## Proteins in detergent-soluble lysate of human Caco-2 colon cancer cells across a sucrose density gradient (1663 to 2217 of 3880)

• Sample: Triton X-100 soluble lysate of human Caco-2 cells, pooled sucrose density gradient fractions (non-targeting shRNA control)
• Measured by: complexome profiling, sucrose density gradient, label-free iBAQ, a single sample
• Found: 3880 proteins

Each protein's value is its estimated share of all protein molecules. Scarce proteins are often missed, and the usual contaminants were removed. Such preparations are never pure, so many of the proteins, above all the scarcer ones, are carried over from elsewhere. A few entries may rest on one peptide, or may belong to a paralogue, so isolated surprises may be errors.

| rank | gene | amount (ppm) |
| --- | --- | --- |
| 1663 | RPL12 | 18 |
| 1664 | ACTL6A | 18 |
| 1665 | COQ6 | 18 |
| 1666 | EGFR | 18 |
| 1667 | STXBP6 | 18 |
| 1668 | MRRF | 18 |
| 1669 | FANCI | 18 |
| 1670 | APP | 18 |
| 1671 | SEC61A1 | 18 |
| 1672 | IVL | 18 |
| 1673 | GOLPH3 | 18 |
| 1674 | NAGK | 18 |
| 1675 | NAA10 | 18 |
| 1676 | GNPDA1 | 18 |
| 1677 | SLC38A1 | 18 |
| 1678 | PPM1B | 18 |
| 1679 | C19orf12 | 18 |
| 1680 | STT3B | 18 |
| 1681 | ELOF1 | 18 |
| 1682 | RPL18 | 18 |
| 1683 | PSMD9 | 18 |
| 1684 | PKP3 | 18 |
| 1685 | SNW1 | 18 |
| 1686 | LAD1 | 17 |
| 1687 | TBCE | 17 |
| 1688 | OGFOD1 | 17 |
| 1689 | SEC24A | 17 |
| 1690 | PSENEN | 17 |
| 1691 | TMEM30B | 17 |
| 1692 | GTF2E2 | 17 |
| 1693 | LRRC57 | 17 |
| 1694 | EIF5B | 17 |
| 1695 | STIM1 | 17 |
| 1696 | RECQL | 17 |
| 1697 | CTNNB1 | 17 |
| 1698 | HFE | 17 |
| 1699 | VDAC2 | 17 |
| 1700 | MGAT1 | 17 |
| 1701 | PPP1R2B | 17 |
| 1702 | CLIP1 | 17 |
| 1703 | MDK | 17 |
| 1704 | GBA1 | 17 |
| 1705 | CARM1 | 17 |
| 1706 | AKT1S1 | 17 |
| 1707 | GPC3 | 17 |
| 1708 | SEPT11 | 17 |
| 1709 | SRPRA | 17 |
| 1710 | NENF | 17 |
| 1711 | PDLIM7 | 17 |
| 1712 | NELFA | 16 |
| 1713 | LIPA | 16 |
| 1714 | RRP15 | 16 |
| 1715 | GALNT1 | 16 |
| 1716 | TPMT | 16 |
| 1717 | C11orf58 | 16 |
| 1718 | SLC6A6 | 16 |
| 1719 | HDDC2 | 16 |
| 1720 | CPSF7 | 16 |
| 1721 | STS | 16 |
| 1722 | VAMP4 | 16 |
| 1723 | HSPBP1 | 16 |
| 1724 | HNRNPU | 16 |
| 1725 | CPM | 16 |
| 1726 | SLC44A1 | 16 |
| 1727 | CASP3 | 16 |
| 1728 | FAF1 | 16 |
| 1729 | UBTD2 | 16 |
| 1730 | SMIM26 | 16 |
| 1731 | MELTF | 16 |
| 1732 | LUC7L3 | 16 |
| 1733 | SUPT16H | 16 |
| 1734 | SLC26A2 | 16 |
| 1735 | B3GAT3 | 16 |
| 1736 | GRB2 | 16 |
| 1737 | TOLLIP | 16 |
| 1738 | PDS5A | 16 |
| 1739 | RAVER1 | 16 |
| 1740 | GYG1 | 16 |
| 1741 | CDHR5 | 16 |
| 1742 | RAB8A | 16 |
| 1743 | ALDH5A1 | 15 |
| 1744 | FAM118B | 15 |
| 1745 | RB1CC1 | 15 |
| 1746 | CGN | 15 |
| 1747 | FKBP5 | 15 |
| 1748 | PREB | 15 |
| 1749 | EIF3K | 15 |
| 1750 | SEC62 | 15 |
| 1751 | DIABLO | 15 |
| 1752 | ULBP2 | 15 |
| 1753 | SPTBN1 | 15 |
| 1754 | PPP1CB | 15 |
| 1755 | PBK | 15 |
| 1756 | UBA5 | 15 |
| 1757 | TBC1D4 | 15 |
| 1758 | HIRIP3 | 15 |
| 1759 | RPL24 | 15 |
| 1760 | CFL2 | 15 |
| 1761 | PIR | 15 |
| 1762 | CCDC25 | 15 |
| 1763 | RDH14 | 15 |
| 1764 | PLD3 | 15 |
| 1765 | ZFYVE19 | 15 |
| 1766 | TMEM51 | 15 |
| 1767 | STX4 | 15 |
| 1768 | B4GALT4 | 15 |
| 1769 | ATP6V1F | 15 |
| 1770 | RELL1 | 15 |
| 1771 | CHMP1A | 15 |
| 1772 | PPP1CC | 15 |
| 1773 | ARPC2 | 15 |
| 1774 | LGMN | 15 |
| 1775 | TTI1 | 15 |
| 1776 | CDK2 | 15 |
| 1777 | IAH1 | 15 |
| 1778 | HMGN3 | 15 |
| 1779 | EIF3B | 15 |
| 1780 | SLC7A6OS | 15 |
| 1781 | NUDT9 | 15 |
| 1782 | PDPR | 15 |
| 1783 | FN3KRP | 15 |
| 1784 | MUC13 | 15 |
| 1785 | NMD3 | 15 |
| 1786 | TRAPPC2L | 14 |
| 1787 | MVK | 14 |
| 1788 | SLBP | 14 |
| 1789 | HS1BP3 | 14 |
| 1790 | EIF2S1 | 14 |
| 1791 | DKFZp686J1372 | 14 |
| 1792 | RAB5B | 14 |
| 1793 | SUPV3L1 | 14 |
| 1794 | OARD1 | 14 |
| 1795 | TMX2 | 14 |
| 1796 | TMEM87B | 14 |
| 1797 | ADD3 | 14 |
| 1798 | CTNNA2 | 14 |
| 1799 | STMN1 | 14 |
| 1800 | NFYC | 14 |
| 1801 | DDI2 | 14 |
| 1802 | SMNDC1 | 14 |
| 1803 | STARD7 | 14 |
| 1804 | FASN | 14 |
| 1805 | SMYD5 | 14 |
| 1806 | CARS | 14 |
| 1807 | UBTF | 14 |
| 1808 | RPUSD2 | 14 |
| 1809 | POLR2L | 14 |
| 1810 | FKBP10 | 14 |
| 1811 | ACSF3 | 14 |
| 1812 | NIBAN2 | 14 |
| 1813 | AK6 | 14 |
| 1814 | SLC19A3 | 14 |
| 1815 | ADCK2 | 14 |
| 1816 | COPB2 | 14 |
| 1817 | CDC42EP4 | 14 |
| 1818 | SNAPIN | 14 |
| 1819 | ISOC2 | 14 |
| 1820 | KTN1 | 14 |
| 1821 | DDC | 14 |
| 1822 | TOM1 | 14 |
| 1823 | RCE1 | 14 |
| 1824 | TIA1 | 14 |
| 1825 | DIP2B | 14 |
| 1826 | RNASEK | 13 |
| 1827 | MAD2L1 | 13 |
| 1828 | FNTA | 13 |
| 1829 | TUBB4A | 13 |
| 1830 | CCNY | 13 |
| 1831 | SELENOI | 13 |
| 1832 | ADO | 13 |
| 1833 | MYH14 | 13 |
| 1834 | PDCD2L | 13 |
| 1835 | PTS | 13 |
| 1836 | SNX5 | 13 |
| 1837 | FOXP1 | 13 |
| 1838 | OSBPL8 | 13 |
| 1839 | IL1RN | 13 |
| 1840 | VPS4A | 13 |
| 1841 | UAP1 | 13 |
| 1842 | DPM1 | 13 |
| 1843 | MAP1S | 13 |
| 1844 | RBM4 | 13 |
| 1845 | STXBP2 | 13 |
| 1846 | PYGB | 13 |
| 1847 | SLMAP | 13 |
| 1848 | MRPS6 | 13 |
| 1849 | KDELR1 | 13 |
| 1850 | RBM14 | 13 |
| 1851 | POLD2 | 13 |
| 1852 | RNF214 | 13 |
| 1853 | LPCAT2 | 13 |
| 1854 | ATP6AP2 | 13 |
| 1855 | COASY | 13 |
| 1856 | ALG11 | 13 |
| 1857 | PCBD2 | 13 |
| 1858 | FAM3C | 13 |
| 1859 | ME2 | 13 |
| 1860 | EEF1AKMT2 | 13 |
| 1861 | HMGA1 | 13 |
| 1862 | GIPC2 | 13 |
| 1863 | PIGT | 13 |
| 1864 | RPL6 | 13 |
| 1865 | BANF1 | 13 |
| 1866 | TXLNA | 13 |
| 1867 | TYMS | 13 |
| 1868 | PIGU | 13 |
| 1869 | EIF4A2 | 13 |
| 1870 | FN3K | 12 |
| 1871 | IDE | 12 |
| 1872 | GNG10 | 12 |
| 1873 | YIPF2 | 12 |
| 1874 | DAGLB | 12 |
| 1875 | TMEM245 | 12 |
| 1876 | NDUFS1 | 12 |
| 1877 | COQ7 | 12 |
| 1878 | C12orf57 | 12 |
| 1879 | TAX1BP1 | 12 |
| 1880 | TACSTD2 | 12 |
| 1881 | RPL28 | 12 |
| 1882 | IMPDH2 | 12 |
| 1883 | XPO7 | 12 |
| 1884 | DNLZ | 12 |
| 1885 | KDM3B | 12 |
| 1886 | ACYP2 | 12 |
| 1887 | RPL30 | 12 |
| 1888 | DNAJA3 | 12 |
| 1889 | TRMT11 | 12 |
| 1890 | GSPT2 | 12 |
| 1891 | TRIP6 | 12 |
| 1892 | GGA1 | 12 |
| 1893 | GAMT | 12 |
| 1894 | RER1 | 12 |
| 1895 | BDH2 | 12 |
| 1896 | C1orf198 | 12 |
| 1897 | TXNRD2 | 12 |
| 1898 | YKT6 | 12 |
| 1899 | WDR82 | 12 |
| 1900 | RBBP8NL | 12 |
| 1901 | TVP23C | 12 |
| 1902 | PSMD2 | 12 |
| 1903 | NAE1 | 12 |
| 1904 | NOMO1 | 12 |
| 1905 | SLX9 | 12 |
| 1906 | YIPF3 | 12 |
| 1907 | EIF1B | 12 |
| 1908 | TFPI | 12 |
| 1909 | NRBP1 | 12 |
| 1910 | ALKBH7 | 12 |
| 1911 | PALM3 | 12 |
| 1912 | STK17B | 12 |
| 1913 | JCHAIN | 12 |
| 1914 | STAT3 | 12 |
| 1915 | MTDH | 11 |
| 1916 | RSU1 | 11 |
| 1917 | SPNS1 | 11 |
| 1918 | IRF2BPL | 11 |
| 1919 | SSR3 | 11 |
| 1920 | MAP7 | 11 |
| 1921 | SRRM2 | 11 |
| 1922 | ITGB4 | 11 |
| 1923 | P2RX4 | 11 |
| 1924 | INPP1 | 11 |
| 1925 | MAIP1 | 11 |
| 1926 | POLD3 | 11 |
| 1927 | FIS1 | 11 |
| 1928 | ALDH4A1 | 11 |
| 1929 | NHLRC2 | 11 |
| 1930 | KLC4 | 11 |
| 1931 | ELF1 | 11 |
| 1932 | RAB3GAP2 | 11 |
| 1933 | VRK2 | 11 |
| 1934 | ACBD6 | 11 |
| 1935 | ASPH | 11 |
| 1936 | PRKCI | 11 |
| 1937 | IRF3 | 11 |
| 1938 | BID | 11 |
| 1939 | IRGQ | 11 |
| 1940 | SEPT7 | 11 |
| 1941 | ATG9A | 11 |
| 1942 | PDCD4 | 11 |
| 1943 | ADGRE5 | 11 |
| 1944 | SEL1L | 11 |
| 1945 | RAB9A | 11 |
| 1946 | NUBP1 | 11 |
| 1947 | MRM2 | 11 |
| 1948 | RING1 | 11 |
| 1949 | PDIA5 | 11 |
| 1950 | ASAH1 | 11 |
| 1951 | NUP93 | 11 |
| 1952 | RPS13 | 11 |
| 1953 | C11orf68 | 11 |
| 1954 | PPOX | 11 |
| 1955 | DECR2 | 11 |
| 1956 | KIF4A | 11 |
| 1957 | SARS2 | 11 |
| 1958 | FAM50A | 11 |
| 1959 | ABCB6 | 11 |
| 1960 | EDC4 | 11 |
| 1961 | CCDC94 | 11 |
| 1962 | IGBP1 | 11 |
| 1963 | NFYA | 11 |
| 1964 | C11orf54 | 11 |
| 1965 | IQGAP2 | 10 |
| 1966 | STX3 | 10 |
| 1967 | POGLUT1 | 10 |
| 1968 | BLOC1S3 | 10 |
| 1969 | GPD2 | 10 |
| 1970 | RAB3D | 10 |
| 1971 | UROD | 10 |
| 1972 | ATP1A2 | 10 |
| 1973 | SRSF11 | 10 |
| 1974 | INIP | 10 |
| 1975 | PSMF1 | 10 |
| 1976 | RNF7 | 10 |
| 1977 | C2orf72 | 10 |
| 1978 | MAPK15 | 10 |
| 1979 | RNF185 | 10 |
| 1980 | WDR12 | 10 |
| 1981 | NDUFAF2 | 10 |
| 1982 | SCRN2 | 10 |
| 1983 | NDRG2 | 10 |
| 1984 | PLS1 | 10 |
| 1985 | HNRNPC | 10 |
| 1986 | TFAM | 10 |
| 1987 | IER3IP1 | 10 |
| 1988 | LAGE3 | 10 |
| 1989 | RNF40 | 10 |
| 1990 | COQ8A | 10 |
| 1991 | CTDSP1 | 10 |
| 1992 | CD164 | 9.9 |
| 1993 | PDXDC1 | 9.9 |
| 1994 | TRIM23 | 9.9 |
| 1995 | SF3B2 | 9.9 |
| 1996 | TUBB3 | 9.9 |
| 1997 | ZC3H4 | 9.8 |
| 1998 | SRR | 9.8 |
| 1999 | PTRH2 | 9.8 |
| 2000 | SLC35B2 | 9.8 |
| 2001 | DARS1 | 9.8 |
| 2002 | RABL3 | 9.8 |
| 2003 | IRF2BP1 | 9.8 |
| 2004 | TMEM50A | 9.8 |
| 2005 | EIF2A | 9.7 |
| 2006 | DNAJB12 | 9.7 |
| 2007 | CLN3 | 9.7 |
| 2008 | UNC119B | 9.7 |
| 2009 | MEST | 9.7 |
| 2010 | NCCRP1 | 9.6 |
| 2011 | ABCB1 | 9.6 |
| 2012 | PLEKHJ1 | 9.6 |
| 2013 | CNPY3 | 9.6 |
| 2014 | AP1M1 | 9.5 |
| 2015 | PRR15L | 9.5 |
| 2016 | NEDD8 | 9.5 |
| 2017 | RNASE7 | 9.5 |
| 2018 | UBE4A | 9.4 |
| 2019 | C5orf22 | 9.4 |
| 2020 | RIF1 | 9.4 |
| 2021 | PPP6C | 9.4 |
| 2022 | CCDC134 | 9.4 |
| 2023 | RUVBL1 | 9.4 |
| 2024 | NFATC2IP | 9.3 |
| 2025 | PIGK | 9.3 |
| 2026 | RHOB | 9.3 |
| 2027 | PACC1 | 9.3 |
| 2028 | TSPAN14 | 9.3 |
| 2029 | BRD3 | 9.2 |
| 2030 | SUPT6H | 9.2 |
| 2031 | C6orf132 | 9.2 |
| 2032 | RAB3GAP1 | 9.2 |
| 2033 | HSP90AB4P | 9.2 |
| 2034 | PLBD2 | 9.2 |
| 2035 | RPL14 | 9.2 |
| 2036 | TUBA4A | 9.2 |
| 2037 | MRNIP | 9.2 |
| 2038 | VHL | 9.2 |
| 2039 | TOR1AIP1 | 9.2 |
| 2040 | TRMT5 | 9.1 |
| 2041 | RPS6KB1 | 9.1 |
| 2042 | GINS2 | 9.1 |
| 2043 | STOML2 | 9.1 |
| 2044 | FAH | 9 |
| 2045 | NBAS | 9 |
| 2046 | COPG1 | 9 |
| 2047 | KPNA1 | 9 |
| 2048 | SNX27 | 9 |
| 2049 | LIN7A | 9 |
| 2050 | EIF3G | 8.9 |
| 2051 | CLCN5 | 8.9 |
| 2052 | AGPAT2 | 8.9 |
| 2053 | LRP2 | 8.9 |
| 2054 | STUB1 | 8.9 |
| 2055 | ME1 | 8.9 |
| 2056 | RAD9A | 8.9 |
| 2057 | ASS1 | 8.9 |
| 2058 | DDRGK1 | 8.8 |
| 2059 | VPS45 | 8.8 |
| 2060 | ACSS2 | 8.8 |
| 2061 | CWF19L1 | 8.8 |
| 2062 | MKI67 | 8.8 |
| 2063 | MYO1D | 8.8 |
| 2064 | RPS6KA1 | 8.8 |
| 2065 | ERC1 | 8.8 |
| 2066 | RRAS | 8.8 |
| 2067 | ABCF1 | 8.7 |
| 2068 | MRI1 | 8.7 |
| 2069 | RAB33B | 8.7 |
| 2070 | RFK | 8.7 |
| 2071 | ACTBL2 | 8.7 |
| 2072 | PKP1 | 8.7 |
| 2073 | ASPSCR1 | 8.7 |
| 2074 | NUDCD1 | 8.7 |
| 2075 | SHPK | 8.7 |
| 2076 | HNRNPDL | 8.7 |
| 2077 | MGAT3 | 8.6 |
| 2078 | SSH3 | 8.6 |
| 2079 | TDP2 | 8.6 |
| 2080 | ADAM9 | 8.6 |
| 2081 | TPRKB | 8.6 |
| 2082 | HSF1 | 8.6 |
| 2083 | DPP7 | 8.6 |
| 2084 | NUDT19 | 8.6 |
| 2085 | PHYHIPL | 8.5 |
| 2086 | NUP43 | 8.5 |
| 2087 | YIF1B | 8.5 |
| 2088 | ARFGAP3 | 8.5 |
| 2089 | PUS7 | 8.4 |
| 2090 | TOR1AIP2 | 8.4 |
| 2091 | ATP6V1E1 | 8.4 |
| 2092 | PASK | 8.4 |
| 2093 | PTGES3L-AARSD1 | 8.4 |
| 2094 | TNPO3 | 8.4 |
| 2095 | SYP | 8.4 |
| 2096 | NECAP1 | 8.4 |
| 2097 | RAPH1 | 8.4 |
| 2098 | MBOAT7 | 8.3 |
| 2099 | CCT6A | 8.3 |
| 2100 | UBL3 | 8.3 |
| 2101 | METTL7B | 8.3 |
| 2102 | MVB12A | 8.3 |
| 2103 | FASTKD5 | 8.2 |
| 2104 | DCDC2 | 8.2 |
| 2105 | RAC3 | 8.2 |
| 2106 | WASL | 8.2 |
| 2107 | CSDE1 | 8.2 |
| 2108 | MRPL49 | 8.2 |
| 2109 | PSMB2 | 8.2 |
| 2110 | OSGEP | 8.2 |
| 2111 | EPS8L1 | 8.1 |
| 2112 | SCFD1 | 8.1 |
| 2113 | CA2 | 8.1 |
| 2114 | AP1AR | 8.1 |
| 2115 | DHX15 | 8.1 |
| 2116 | ZG16B | 8.1 |
| 2117 | PCYT2 | 8.1 |
| 2118 | C18orf25 | 8 |
| 2119 | CCDC32 | 8 |
| 2120 | PRR14L | 8 |
| 2121 | RPS15 | 8 |
| 2122 | COPB1 | 8 |
| 2123 | SERINC5 | 8 |
| 2124 | NCBP3 | 8 |
| 2125 | CERS6 | 8 |
| 2126 | DOHH | 8 |
| 2127 | LCLAT1 | 8 |
| 2128 | NR2F2 | 8 |
| 2129 | CHURC1 | 8 |
| 2130 | ARPC4-TTLL3 | 8 |
| 2131 | PDLIM2 | 7.9 |
| 2132 | METTL1 | 7.9 |
| 2133 | SLC12A4 | 7.9 |
| 2134 | SAFB | 7.9 |
| 2135 | MIA3 | 7.9 |
| 2136 | MRGBP | 7.9 |
| 2137 | UBLCP1 | 7.9 |
| 2138 | AUP1 | 7.9 |
| 2139 | COMMD3 | 7.8 |
| 2140 | CHST13 | 7.8 |
| 2141 | EEF1A2 | 7.8 |
| 2142 | YY1 | 7.8 |
| 2143 | PPT2 | 7.8 |
| 2144 | PPP2R1B | 7.8 |
| 2145 | MARS2 | 7.8 |
| 2146 | TCAF1 | 7.8 |
| 2147 | MCIDAS | 7.8 |
| 2148 | HNF4A | 7.8 |
| 2149 | TMEM50B | 7.8 |
| 2150 | RDH13 | 7.7 |
| 2151 | GPN1 | 7.7 |
| 2152 | DIS3 | 7.7 |
| 2153 | DLG1 | 7.7 |
| 2154 | LRBA | 7.7 |
| 2155 | LSM14A | 7.7 |
| 2156 | CLUH | 7.7 |
| 2157 | CARS2 | 7.7 |
| 2158 | CSTF2 | 7.7 |
| 2159 | THOP1 | 7.6 |
| 2160 | XRCC1 | 7.6 |
| 2161 | ALKBH5 | 7.6 |
| 2162 | SEC13 | 7.6 |
| 2163 | DHRS2 | 7.6 |
| 2164 | CHURC1-FNTB | 7.6 |
| 2165 | HAX1 | 7.6 |
| 2166 | STATH | 7.5 |
| 2167 | EPN1 | 7.5 |
| 2168 | ADI1 | 7.5 |
| 2169 | RCC1 | 7.5 |
| 2170 | EHHADH | 7.5 |
| 2171 | PGM1 | 7.5 |
| 2172 | ABHD12 | 7.5 |
| 2173 | RAMAC | 7.5 |
| 2174 | NAGA | 7.5 |
| 2175 | POLD1 | 7.4 |
| 2176 | DNMT1 | 7.4 |
| 2177 | LBR | 7.4 |
| 2178 | ARG1 | 7.4 |
| 2179 | SIRPB1 | 7.4 |
| 2180 | GATA6 | 7.4 |
| 2181 | COMMD6 | 7.4 |
| 2182 | GLT8D1 | 7.4 |
| 2183 | CCDC126 | 7.3 |
| 2184 | PIGS | 7.3 |
| 2185 | CLPP | 7.3 |
| 2186 | SNX18 | 7.3 |
| 2187 | PALS1 | 7.3 |
| 2188 | PEA15 | 7.3 |
| 2189 | MACF1 | 7.3 |
| 2190 | GSDMA | 7.3 |
| 2191 | SYS1 | 7.3 |
| 2192 | FUBP3 | 7.2 |
| 2193 | IL18 | 7.2 |
| 2194 | PGM2 | 7.2 |
| 2195 | CCDC50 | 7.2 |
| 2196 | SAP30BP | 7.2 |
| 2197 | ASRGL1 | 7.2 |
| 2198 | RTN2 | 7.2 |
| 2199 | SLC30A7 | 7.1 |
| 2200 | SNTB1 | 7.1 |
| 2201 | ERLIN1 | 7.1 |
| 2202 | RPS11 | 7.1 |
| 2203 | MRPL53 | 7.1 |
| 2204 | FAM118A | 7.1 |
| 2205 | ALDH1L2 | 7.1 |
| 2206 | BET1L | 7.1 |
| 2207 | MCTS1 | 7.1 |
| 2208 | RMDN1 | 7 |
| 2209 | CCT5 | 7 |
| 2210 | MPG | 7 |
| 2211 | TNKS1BP1 | 7 |
| 2212 | TP53I3 | 7 |
| 2213 | DHX36 | 7 |
| 2214 | NUSAP1 | 7 |
| 2215 | ARAP1 | 6.9 |
| 2216 | CORO7-PAM16 | 6.9 |
| 2217 | LEPROT | 6.9 |